## Casp12 Caspase-12, Mus musculus

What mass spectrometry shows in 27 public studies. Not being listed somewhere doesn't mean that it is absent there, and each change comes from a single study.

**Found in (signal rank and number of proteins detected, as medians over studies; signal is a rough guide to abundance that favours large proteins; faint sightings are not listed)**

cardiomyocytes — no. 740 of 5500 (1 study)
podocytes — no. 2400 of 7400 (1 study)
skin fibroblasts — no. 2400 of 5400 (1 study)
lung fibroblasts — no. 2900 of 7100 (1 study)
tenocytes — no. 2900 of 6200 (1 study)
colon — no. 3600 of 8700 (2 studies, 2300 to 4900)
CD8+ T cells — no. 3500 of 7700 (2 studies, 3400 to 3500)
thoracic aorta — no. 3700 of 7900 (1 study)
NIH-3T3 cells — no. 3600 of 5500 (2 studies, 3000 to 4300)
ML-1 cells — no. 4200 of 7000 (1 study)
embryonic fibroblasts — no. 4800 of 7800 (4 studies, 3400 to 6100)
glomeruli — no. 5400 of 9700 (1 study)
lung — no. 5100 of 8200 (2 studies, 4400 to 5900)
C2C12 cells — no. 5000 of 7200 (1 study)
fibroblasts — no. 5500 of 7900 (1 study)
visceral adipose tissue — no. 5900 of 8700 (1 study)

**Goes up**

livers of adult female mice after 24 h fasting | hepatocyte Tsc1 knockout with RagA GTP vs wild type | 3.5× (n=4)
cytoplasmic fraction of livers from 3-month-old C57BL/6 mice | hepatocyte-specific Atg7 knockout vs control | 8.1×
cytoplasmic fraction of livers from 3-month-old C57BL/6 mice | hepatocyte Atg7 knockout with p62 S351A vs control | 5.6×
quiescent primary lung fibroblasts from mice, grown to confluence in culture | 450 mOsm/l medium vs 350 mOsm/l control, both at 37 °C | 1.6× (n=2)
allograft tumors of mouse melanoma cells grown in C57BL/6 mice | Ndufs4 knockout vs non-targeting control | 1.9× (n=4)

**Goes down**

quiescent primary lung fibroblasts from mice, grown to confluence in culture | 32 °C vs 37 °C, both in 350 mOsm/l medium | 1.3× (n=2)

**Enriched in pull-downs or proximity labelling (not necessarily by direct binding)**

anti-HA pull-downs from IFN-γ-stimulated mGBP2-knockout mouse embryonic fibroblasts | HA-mGBP2 pull-down vs empty vector pull-down, both infected with Toxoplasma gondii ME49 for 2 h | 2.8× (n=5)

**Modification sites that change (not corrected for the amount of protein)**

S104 phosphorylation (O08736): mouse 3T3-L1 adipocytes differentiated in culture | TNF vs untreated, both unstimulated | 3.5× higher (n=4)
S104 phosphorylation (O08736): quiescent primary lung fibroblasts from mice, grown to confluence in culture | 450 mOsm/l medium vs 350 mOsm/l control, both at 37 °C | 1.6× higher (n=2)
S104 phosphorylation (O08736): quiescent primary lung fibroblasts from mice, grown to confluence in culture | 32 °C vs 37 °C, both in 350 mOsm/l medium | 1.5× lower (n=2)
S104 phosphorylation (O08736): mouse NMuMG mammary epithelial cells stably expressing the indicated construct | full-length Fgfr2 overexpression vs GFP | quantified only in Fgfr2-FL (n=4)
S104 phosphorylation (O08736): mouse NMuMG mammary epithelial cells stably expressing the indicated construct | Fgfr2 lacking exon 18 overexpression vs GFP | quantified only in Fgfr2-dE18 (n=4)
S104 phosphorylation (O08736): mouse NMuMG mammary epithelial cells stably expressing the indicated construct | Fgfr2 lacking exon 18 vs full-length Fgfr2 | 1.7× lower (n=4)